**TG 16:0_18:2_24:0**

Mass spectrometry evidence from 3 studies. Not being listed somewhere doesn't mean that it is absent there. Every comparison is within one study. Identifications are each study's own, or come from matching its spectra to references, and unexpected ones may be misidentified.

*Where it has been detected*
- liver (Mus musculus)  1 study
- pancreatic tumor cancer cells (Mus musculus)  1 study

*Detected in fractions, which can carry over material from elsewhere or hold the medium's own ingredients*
- blood plasma, lipoprotein fractions (Mus musculus)  1 study